## Small molecules identified in anchovy (Engraulis encrasicolus) by positive-mode LC-MS/MS

Whole anchovies sold as food were extracted with ethanol and analysed by reversed-phase liquid chromatography with tandem mass spectrometry in positive ion mode. Compounds were named by matching fragment spectra to reference libraries, so the list covers only well-ionising, library-matched molecules and not the full metabolome.

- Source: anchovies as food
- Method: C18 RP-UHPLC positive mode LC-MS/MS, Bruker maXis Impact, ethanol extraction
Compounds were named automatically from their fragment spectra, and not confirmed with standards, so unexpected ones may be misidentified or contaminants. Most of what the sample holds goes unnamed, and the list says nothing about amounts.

- Creatine
- Guanine
- Histidine
- Nicotinamide
- Phenylalanine
- Tryptophan
- Tyrosine

Creatine, a muscle energy-buffer metabolite, fits a fish tissue made mostly of muscle. Histidine is typical of oily fish such as anchovy and is the precursor of histamine in spoiled fish.